## NADH-ubiquinone oxidoreductase chain 4 (Mtnd4) in Mus musculus

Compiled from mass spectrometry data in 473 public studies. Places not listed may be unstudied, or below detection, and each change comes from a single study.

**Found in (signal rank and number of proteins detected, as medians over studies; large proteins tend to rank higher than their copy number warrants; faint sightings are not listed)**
left ventricle | #270 of 4600 (5 studies, 250 to 1500)
right ventricle | #280 of 4600 (3 studies, 270 to 1000)
skeletal muscle fibers | #260 of 1800 (1 study)
heart | #430 of 3800 (30 studies, middle half 320 to 630)
cardiomyocytes | #300 of 1800 (3 studies, 250 to 2000)
brown adipose tissue | #480 of 4500 (10 studies, middle half 360 to 690)
heart infarct border zone | #460 of 2900 (1 study)
small intestine epithelium | #610 of 4900 (1 study)
triceps brachii muscle | #410 of 2000 (1 study)
medial prefrontal cortex | #520 of 2400 (1 study)
mixed forebrain culture | #610 of 3300 (1 study)
adipose tissue | #900 of 6500 (1 study)
hippocampal CA pyramidal cell layer | #690 of 3800 (1 study)
granulosa cells | #640 of 3200 (1 study)
stomach | #1000 of 7700 (3 studies, 900 to 2300)
soleus muscle | #880 of 4800 (5 studies, 690 to 1700)
primary neurons | #1200 of 9200 (1 study)
muscle | #610 of 2200 (2 studies, 490 to 720)
cardiac outflow tract | #1100 of 6200 (1 study)
thoracic aorta | #1300 of 7900 (1 study)
kidney cortex | #600 of 1700 (1 study)
intestinal epithelial cells | #1300 of 7300 (1 study)
gastric epithelial cells | #1000 of 4400 (1 study)
heart left ventricle | #770 of 2500 (6 studies, 160 to 2500)
brainstem | #1100 of 5000 (2 studies, 870 to 1300)
skeletal muscle | #900 of 3300 (13 studies, middle half 360 to 1300)
kidney | #1100 of 5100 (24 studies, middle half 840 to 1700)
tibialis anterior muscle | #710 of 2000 (3 studies, 640 to 900)
lacrimal gland | #620 of 1500 (1 study)
thalamus | #650 of 1500 (1 study)
gastrocnemius muscle | #880 of 2700 (5 studies, 690 to 1200)
brain endothelial cells | #1200 of 4900 (4 studies, 810 to 1600)
dentate gyrus granule cell layer | #1100 of 3700 (1 study)
small intestine | #1500 of 6900 (1 study)
quadriceps muscle | #1000 of 3100 (3 studies, 570 to 1300)
kidney tubules | #1500 of 6100 (2 studies, 1100 to 1800)
caudate putamen | #720 of 1500 (1 study)
ventral mesencephalon | #720 of 1500 (1 study)
corpus callosum | #1400 of 5100 (2 studies, 1200 to 1600)
hippocampal slice culture | #830 of 1800 (1 study)
cortical cultures | #1300 of 4200 (1 study)
hepatocytes | #1400 of 4900 (4 studies, 880 to 2300)
medial forebrain bundle | #770 of 1500 (1 study)
superior mesenteric artery | #990 of 2400 (1 study)
mini-oocytes | #1600 of 6000 (1 study)
brain | #1500 of 5500 (30 studies, middle half 830 to 2200)
subcutaneous adipose tissue | #1900 of 8700 (1 study)
large intestine | #1700 of 7300 (1 study)
circle of Willis | #1300 of 4000 (1 study)
spinal cord macrophages | #1900 of 8400 (1 study)
nucleus accumbens | #820 of 1500 (2 studies, 790 to 860)
gonadal adipose tissue | #1700 of 6400 (1 study)
olfactory bulb | #1100 of 2800 (1 study)
cerebral cortex | #1700 of 6300 (11 studies, middle half 1200 to 2500)
intestine | #1900 of 7600 (3 studies, 930 to 3800)
pancreatic islets | #2100 of 8400 (3 studies, 1800 to 4300)
hypothalamus | #1800 of 6000 (5 studies, 1100 to 4200)
dorsal root ganglion | #2000 of 7900 (3 studies, 1000 to 2300)
liver | #1700 of 5200 (62 studies, middle half 1200 to 2400)
forepaw | #1400 of 3500 (1 study)
cortex | #1400 of 3400 (4 studies, 910 to 2000)
cortical cultures (Mus musculus with Human alphaherpesvirus 1) | #1500 of 4100 (1 study)
3T3-L1 adipocytes | #1100 of 2200 (1 study)
hippocampus | #1600 of 4500 (33 studies, middle half 1200 to 2300)
aorta | #1500 of 4000 (4 studies, 1300 to 2200)
bone marrow | #2100 of 7600 (2 studies, 1400 to 2800)
hippocampal neurons | #2000 of 7300 (2 studies, 1300 to 2800)
retina | #1700 of 4600 (8 studies, middle half 1200 to 2100)
MIN6 cells | #2200 of 8300 (1 study)
visceral adipose tissue | #2300 of 8700 (1 study)
Th2 cells | #2200 of 7100 (1 study)
osteoclasts | #1500 of 3400 (1 study)
γδT17 cells | #2100 of 6100 (1 study)
cortical neurons | #2000 of 5400 (4 studies, 1400 to 2300)
BV-2 cells | #2400 of 8100 (1 study)
glomerulus | #1700 of 4000 (3 studies, 1000 to 2000)
back skin | #1600 of 3600 (1 study)
oocytes and preimplantation embryos | #1400 of 2600 (1 study)
gonadal white adipocytes | #2400 of 7600 (1 study)
jejunum | #2400 of 7600 (2 studies, 740 to 4100)
aortic root | #1400 of 2400 (1 study)
cortico-hippocampal neurons | #1700 of 3800 (1 study)
embryo head | #2400 of 7400 (1 study)
striatum | #2100 of 5700 (5 studies, 1900 to 3300)
spleen | #2500 of 7800 (8 studies, middle half 2100 to 3900)
rectus femoris muscle | #1500 of 2700 (1 study)
hippocampal graft (Homo sapiens with Mus musculus) | #2600 of 7600 (1 study)
neural retina | #2400 of 6200 (2 studies, 2100 to 2800)
bone marrow inflammatory monocytes | #2600 of 6700 (1 study)
microglia | #2500 of 6300 (7 studies, 1500 to 4300)
lymph node fibroblastic reticular cells | #1700 of 2800 (1 study)
sperm | #2000 of 3800 (2 studies, 1300 to 2600)
IMG microglial cells | #2900 of 7700 (2 studies, 1700 to 4100)
LM3 cells | #2500 of 5800 (1 study)
colon | #2100 of 3900 (9 studies, middle half 1400 to 3100)
muscle stem cells | #2700 of 6900 (1 study)
cerebellum | #2600 of 6000 (5 studies, 370 to 3400)
alveolar macrophages | #2100 of 4000 (1 study)
diaphragm | #2700 of 6100 (1 study)
MII oocytes | #2500 of 5200 (2 studies, 1900 to 3100)
fibroblasts | #2400 of 4800 (1 study)
cultured hippocampal neurons | #2300 of 4400 (1 study)
peritoneal macrophages | #2800 of 6800 (1 study)
neuroblastoma tumor | #3100 of 8200 (2 studies, 2800 to 3500)
lung | #3100 of 7900 (7 studies, 1400 to 4300)
kidney glomerulus | #3300 of 8800 (1 study)
intestinal organoids | #2600 of 5300 (2 studies)
colon (Mus musculus with Citrobacter rodentium) | #2500 of 4700 (1 study)
testis | #3300 of 8400 (3 studies, 2200 to 5600)
reprogrammed hepatocytes | #2200 of 3800 (1 study)
AML12 cells | #2800 of 5600 (2 studies, 2400 to 3200)
cultured microglia | #3100 of 7000 (1 study)
ventral tegmental area | #2100 of 3200 (1 study)
RAW264.7 cells | #2700 of 5100 (2 studies, 2600 to 2800)
hematopoietic progenitor cells | #3100 of 6600 (1 study)
thymus | #3400 of 7900 (2 studies, 2300 to 4500)
colon epithelium (Mus musculus with Citrobacter rodentium) | #3100 of 6300 (1 study)
lineage-negative bone marrow cells | #2400 of 4000 (1 study)
ovary | #3200 of 6900 (2 studies, 2900 to 3500)
embryonic fibroblasts | #3200 of 6700 (11 studies, middle half 2600 to 4100)
calvarial osteoblasts | #2700 of 4800 (1 study)
Hoxb8 progenitor cells | #2700 of 4800 (1 study)
CD4+ T cells | #3300 of 7100 (5 studies, 1000 to 4000)
spleen B cells | #3100 of 5900 (2 studies, 2800 to 3300)
splenic red pulp macrophages | #3300 of 6400 (1 study)
colon epithelial cells | #3100 of 5800 (4 studies, 1500 to 4400)
glomeruli | #4000 of 9700 (1 study)
embryo | #3000 of 5400 (2 studies, 2800 to 3200)
Hepa 1-6 cells | #3600 of 7800 (1 study)
activated B cells | #3700 of 7800 (2 studies, 3500 to 3800)
bone marrow monocytes | #2800 of 4200 (1 study)
embryonic stem cells | #3300 of 5900 (6 studies, 780 to 4400)
pancreas | #3600 of 7400 (2 studies, 2700 to 4600)
prefrontal cortex | #3000 of 5100 (3 studies, 1400 to 3400)
astrocytes | #3400 of 6200 (1 study)
spinal cord stem cell cultures | #3000 of 4900 (1 study)
spermatogonia | #3700 of 7300 (1 study)
C2C12 cells | #3700 of 7200 (1 study)
CD8+ T cells | #3600 of 7100 (7 studies, 1400 to 4300)
MutuDC cells | #3500 of 6400 (1 study)
spinal cord neural stem cells | #3200 of 5400 (1 study)
AML cells | #3300 of 5600 (1 study)
primary myoblasts | #2800 of 4100 (1 study)
Ba/F3 cells | #3200 of 5300 (2 studies, 3000 to 3400)
blood progenitor cells | #4000 of 8300 (1 study)
full-grown oocytes | #2900 of 4200 (1 study)
proximal colon | #3400 of 5900 (1 study)
bone marrow-derived macrophages | #3600 of 6400 (2 studies, 3300 to 3800)
preosteoclasts | #3400 of 5600 (1 study)
natural killer cells | #3100 of 4600 (2 studies, 3000 to 3200)
round spermatids | #3400 of 5200 (1 study)
subcutaneous white adipose tissue | #3600 of 6100 (3 studies, 1600 to 3900)
distal colon | #3600 of 6000 (1 study)
immortalized bone marrow-derived macrophages | #3300 of 4900 (1 study)
gastruloids | #3300 of 5000 (1 study)
B16-F10 cells | #4100 of 7400 (1 study)
head | #3700 of 5800 (1 study)
ileum | #3800 of 6100 (1 study)
activated CD4+ T cells | #3400 of 4800 (1 study)
neural progenitor cells | #3900 of 6300 (1 study)
small cell lung cancer cells | #3800 of 5700 (1 study)
forebrain | #4500 of 7600 (1 study)
cytotoxic T cells | #4100 of 6000 (1 study)
spermatocytes | #4500 of 7000 (1 study)
NIH-3T3 cells | #4700 of 6800 (1 study)
hepatoma cells | #5400 of 8600 (1 study)

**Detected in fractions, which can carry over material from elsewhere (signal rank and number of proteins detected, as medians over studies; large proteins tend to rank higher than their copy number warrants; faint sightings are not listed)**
hippocampus, autophagic vesicles | #76 of 1800 (1 study)
cerebral cortex, synaptosomes | #190 of 8100 (1 study)
testis, extracellular vesicles | #64 of 500 (1 study)
heart, integral membranes | #100 of 1100 (1 study)
cortical neuron soma, soma | #290 of 5800 (1 study)
prefrontal cortex, synaptic membranes | #240 of 3100 (1 study)
hippocampus, synaptic membranes | #290 of 2900 (1 study)
hippocampus, synaptosomes | #300 of 3100 (3 studies, 170 to 320)
skeletal muscle, integral membranes | #180 of 1100 (1 study)
brown adipocytes, mitochondria | #310 of 3200 (1 study)
cerebellum, synaptic membranes | #310 of 3000 (1 study)
skeletal muscle, mitochondria | #150 of 610 (2 studies, 52 to 240)
skeletal muscle, soluble fraction | #350 of 3100 (1 study)
heart, mitochondria | #230 of 1200 (6 studies, 71 to 710)
kidney, integral membranes | #290 of 1700 (1 study)
hippocampus, P2 membrane fraction | #380 of 2900 (1 study)
brain and spinal cord, myelin | #470 of 4400 (1 study)
cortical neuron neurites, neurites | #520 of 4500 (1 study)
brown adipose tissue, mitochondria | #280 of 1300 (4 studies, 190 to 320)
kidney tubular epithelial cells, mitochondria | #300 of 1400 (1 study)
striatum, synaptic membranes | #440 of 2700 (2 studies, 360 to 520)
forebrain, integral membranes | #380 of 1900 (1 study)
brain, mitochondria | #430 of 2500 (2 studies, 150 to 710)
kidney, mitochondria | #350 of 1600 (1 study)
brain, membranes | #580 of 3900 (3 studies, 540 to 800)
synaptosomes | #520 of 3000 (1 study)
urinary bladder, integral membranes | #420 of 1800 (1 study)
heart, membranes | #650 of 3800 (2 studies, 140 to 1200)
kidney, extracted fraction | #520 of 2300 (1 study)
frontal cortex, synaptosomes | #580 of 2800 (1 study)
intestine, integral membranes | #480 of 1900 (1 study)
cerebral cortex, cytosol | #1000 of 8200 (1 study)
brain, synaptic vesicles | #650 of 3100 (1 study)
spleen, integral membranes | #550 of 2200 (1 study)
striatum synaptosomes, synaptosomes | #620 of 2500 (1 study)
intestinal organoids, mitochondria | #680 of 2700 (1 study)
liver, membranes | #860 of 3400 (1 study)
striatum, synaptosomes | #1400 of 7800 (1 study)
spinal cord, insoluble fraction | #1000 of 3800 (1 study)
cerebral cortex, synaptoneurosomes | #1700 of 8600 (1 study)
liver, cytoplasm | #1500 of 6600 (1 study)
bone marrow, membranes | #2000 of 8900 (1 study)

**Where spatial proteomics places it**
mitochondrion | cortical neurons, liver, RAW264.7 cells

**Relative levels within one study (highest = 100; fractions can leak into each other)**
kidney 100, brain 76, liver 55
kidney 100, spleen 8, thymus 6
kidney 100, brain 72, liver 56
heart 100, brain 42, stomach 26, skeletal muscle 21, down to small intestine 2
dorsal root ganglion 100, dorsal spinal cord 69, paw skin 27
fractions of 4T1 cells: motile vesicles 100, 2800 g pellet 54, blebbisomes 51, large extracellular vesicles 13

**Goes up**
mouse Ba/F3 cells expressing FLT3-ITD with the insertion in the juxtamembrane domain | quizartinib (24 h) vs untreated | 1.5-fold (n=4)
brain of C57BL/6J mice | 4 weeks vs 1 week of age | 1.7-fold (n=9)
C2C12 mouse myoblast cells | Zbed6 knockout vs wild type | 2.1-fold
primary CD4+ T cells from mice transduced with an empty vector | CD3/CD28 activation for 24 h vs non-stimulated, empty vector | 1.7-fold (n=4)
primary CD4+ T cells from mice transduced with an empty vector | CD3/CD28 activation for 48 h vs non-stimulated, empty vector | 2.1-fold (n=4)
cultured mouse cells with mutant ZNG1 vs cultured mouse cells with wild-type ZNG1 | ZNG1 mutant vs wild type, both with Beng50 | 2.2-fold (n=4)
mouse embryonic fibroblasts and early iPSC colonies during reprogramming with Yamanaka factors | CYLD-deficient vs wild-type, day 3 of reprogramming | 2.8-fold (n=3)
mouse embryonic fibroblasts and early iPSC colonies during reprogramming with Yamanaka factors | CYLD-deficient vs wild-type, day 4 of reprogramming | 2.3-fold (n=3)
mouse E14Tg2a embryonic stem cells | CHIR99021 only (PD0325901 withdrawn) for 1 day vs 2iL | 1.7-fold (n=3)
mini-gut organoids grown from mouse Lgr5+ intestinal stem cells in Matrigel | differentiated enterocyte-like state (Wnt inhibition with IWP-2) vs crypt-like state (Wnt stimulation with CHIR99021) | 1.8-fold (n=3)
mini-gut organoids grown in Matrigel from mouse Lgr5+ intestinal stem cells | differentiated (Wnt inhibition, IWP-2) vs crypt-like (Wnt stimulation, CHIR99021) | 1.8-fold (n=3)
kidney of C57BL/6J mice | 4 weeks vs 1 week of age | 2.9-fold (n=10)
lung tissue of mice | bleomycin vs saline, in Vcan heterozygous mice | 1.7-fold (n=3)
oocyte-like cells (mini-oocytes) induced in culture from mouse embryonic stem cells vs fully grown oocytes collected from ovaries of mice | 4F mini-oocytes (day 21) vs in vivo fully grown oocytes | 5.2-fold (n=3)
pancreas of mice | cerulein-induced acute pancreatitis vs sham | 2-fold (n=6)
back skin of adult mice | cligosiban vs vehicle gel, both with imiquimod | 1.5-fold (n=6)
back skin of adult mice | anti-IL-17RA antibody vs vehicle gel, both with imiquimod | 1.6-fold (n=6)
sorted male germ cells from mouse testis | zygotene vs leptotene spermatocytes | 2.4-fold (n=3)
sorted male germ cells from mouse testis | early diplotene vs late pachytene spermatocytes | 2.3-fold (n=3)
splenic B cells from adult C57BL/6J mice | fluvastatin pre-treatment vs none, both LPS + IL-4 in cholesterol-free medium | 1.6-fold (n=4)
subcutaneous white adipose tissue of male C57BL/6J mice | cold (5 °C) vs thermoneutral (30 °C), 3 weeks | 3.5-fold (n=5)
white adipose tissue of mice | 5% protein vs 20% protein diet, both high-carbohydrate, wild type | 2.5-fold (n=4)

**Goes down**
primary B cells from mouse lymph nodes | activated vs naive | 3.1-fold (n=3)
B cells purified from lymph nodes of adult C57BL/6 mice | anti-CD40 + IL-4 (40 h) vs naive | 1.5-fold (n=3)
B cells purified from lymph nodes of adult C57BL/6 mice | anti-IgM (40 h) vs naive | 2.3-fold (n=3)
B cells purified from lymph nodes of adult C57BL/6 mice | anti-IgM + anti-CD40 (40 h) vs naive | 2.1-fold (n=3)
B cells purified from lymph nodes of adult C57BL/6 mice | anti-IgM + anti-CD40 + IL-4 (40 h) vs naive | 1.8-fold (n=3)
B cells purified from lymph nodes of adult C57BL/6 mice | anti-IgM + IL-4 (40 h) vs naive | 1.7-fold (n=3)
brown adipose tissue of adult mice | germline Ucp1 knockout vs wild type | 1.9-fold (n=8)
EpCAM+ colonic epithelial cells sorted from distal colon of C57BL/6 mice | wild-type C. rodentium-attached cells (6 dpi) vs uninfected | 1.9-fold (n=3)
EpCAM+ colonic epithelial cells sorted from distal colon of C57BL/6 mice | CRM12 C. rodentium-attached cells (6 dpi) vs uninfected | 1.6-fold (n=3)
in vitro activated cytotoxic T lymphocytes from mouse, maintained in IL-2 | Usp30 knockout vs wild type, IL-2 maintained | 5.5-fold (n=4)
in vitro activated cytotoxic T lymphocytes from mouse, maintained in IL-2 | Usp30 knockout vs wild type, both restimulated with anti-CD3 for 4.5 h | 4.9-fold (n=4)
in vitro activated cytotoxic T lymphocytes from mouse, maintained in IL-2 | Usp30 knockout vs wild type, both restimulated with anti-CD3 for 4.5 h plus cycloheximide | 3.4-fold (n=4)
mouse embryonic fibroblasts and early iPSC colonies during reprogramming with Yamanaka factors | day 3 vs day 0 of reprogramming, wild-type | 3.5-fold (n=3)
mouse embryonic fibroblasts and early iPSC colonies during reprogramming with Yamanaka factors | day 3 vs day 0 of reprogramming, CYLD-deficient | 1.5-fold (n=3)
ultrapure mitochondria isolated from hearts of 11-week-old mice | Ssbp1 knockout vs control | 3.2-fold (n=5)
ultrapure mitochondria isolated from hearts of 17-week-old mice | Ssbp1 knockout vs control | 7.1-fold (n=5)
heart tissue of mice | heterozygous Chchd10 mutant knock-in vs wild type | 3-fold (n=4)
Percoll-purified mitochondria from hearts of mice | Tfam knockout vs control | 3.8-fold (n=2)
Percoll-purified mitochondria from hearts of mice | Mterf4 knockout vs control | 7.9-fold (n=4)
Percoll-purified mitochondria from hearts of mice | Twnk knockout vs control | 7-fold (n=3)
heart tissue of mice | Barth syndrome model vs wild type, both given solvent | 2.6-fold (n=3)
hearts of mice | AAV wild-type Rbm20 vs PBS, in wild-type mice | 1.8-fold (n=4)
hearts of mice | Rbm20-R636Q homozygous (DCM) vs wild type, both given PBS | 1.6-fold (n=4)
left ventricular heart tissue of mice with cardiomyocyte-selective Rhot1/2 deletion or controls | cardiomyocyte Rhot1/2 knockout vs control, at 4 weeks of age | 1.5-fold (n=6)
immortalized mouse macrophages (wild type) | LPS (6 h) vs untreated | 2.1-fold (n=3)
immortalized mouse macrophages with CRISPR MARCKS knockout | LPS (24 h) vs untreated, in MARCKS knockout cells | 1.7-fold (n=3)
kidney of adult mice | unilateral ureteral obstruction vs sham operation | 3.7-fold (n=5)
kidney of 21-month-old male C57BL/6J mice | young plasma sEV injection vs PBS injection | 1.4-fold (n=4)
mouse oocytes and preimplantation embryos | late 1-cell embryo vs MII oocyte | quantified only in MII oocyte (n=3)
liver tissue of adult male C57BL/6N mice on a chow diet | IMT vs vehicle, both on a chow diet | 2.6-fold (n=3)
liver tissue of adult male C57BL/6N mice on a high-fat diet | IMT vs vehicle, both on a high-fat diet | 3-fold (n=3)
liver of mice | advanced NASH (fibrotic) vs normal | 1.5-fold (n=8)
liver of mice | liver-specific Lonp1 knockout vs wild type | 2.5-fold (n=3)
MutuDC dendritic cell line from mouse | CpG vs mock | 1.7-fold (n=3)
right ventricle of mice | Pkp2 conditional knockout vs control | 1.8-fold (n=5)
laser-microdissected type I fibers of soleus and tibialis anterior muscle from mice | homozygous R349P desmin knock-in vs wild type, type I fibers | 8.1-fold (n=3)
laser-microdissected type IIa fibers of soleus and tibialis anterior muscle from mice | homozygous R349P desmin knock-in vs wild type, type IIa fibers | 7.5-fold (n=3)
superior mesenteric artery of 14-week-old mice | smooth muscle-specific LRP1 knockout vs wild type | 2.9-fold (n=4)

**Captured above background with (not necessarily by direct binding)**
streptavidin pull-downs of biotinylated proteins from isolated cortical blood vessels of adult mice with astrocyte-specific AAV expression | astrocyte TurboID endfoot pull-down vs tdTomato control pull-down, both LPS-injected | quantified only in TurboID LPS (n=3)
antibody-guided proximity-labeling pull-downs from mouse RAW264.7 macrophage cells | SSBP1 antibody vs PABPC1 antibody | 2.5-fold (n=3)

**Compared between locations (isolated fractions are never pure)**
extracellular vesicles from mouse 4T1 breast cancer cells | MoVes vs large EVs | 6.7-fold higher (n=3)
Mus musculus | dentate gyrus granule cells vs CA pyramidal cells | 1.6-fold lower (n=2)
Mus musculus | hippocampus vs cerebral cortex | 2-fold higher (n=16)
Mus musculus | kidney vs brain | 1.4-fold higher (n=2)
Mus musculus nuclear extract | kidney vs liver, ZT4 | 2.2-fold higher (n=3)
Mus musculus nuclear extract | kidney vs liver, ZT7 | 1.8-fold higher (n=3)
Mus musculus nuclear extract | kidney vs liver, ZT10 | 4.4-fold higher (n=3)
Mus musculus | Lgr5-high cells vs Lgr5-low cells | 1.5-fold lower (n=12)
hepatocytes sorted by CD73 and E-cadherin from mouse liver | lobule layer 8 vs lobule layer 1 | 2-fold higher (n=5)
Mus musculus | liver vs brain | 1.4-fold lower (n=2)
Mus musculus | liver vs brain | 1.3-fold lower (n=2)
Mus musculus | lung vs kidney | quantified only in kidney (n=3)